**Aedes aegypti NADPH--cytochrome P450 reductase (5577930) [A0A6I8TSY4]**

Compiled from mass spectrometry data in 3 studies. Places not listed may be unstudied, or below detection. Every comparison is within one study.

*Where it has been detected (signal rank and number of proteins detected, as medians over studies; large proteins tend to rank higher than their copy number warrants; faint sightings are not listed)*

- larva — #330 of 860 (1 study)
- Aag-2 cells — #660 of 1400 (1 study)
- Aag-2 cells (Aedes aegypti with Chikungunya virus) — #630 of 1300 (1 study)
- testis (Aedes aegypti with Wolbachia pipientis) — #1100 of 2400 (1 study)

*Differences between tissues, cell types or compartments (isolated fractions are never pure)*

- Aedes aegypti | early embryo vs testis | 7.1× lower (n=3)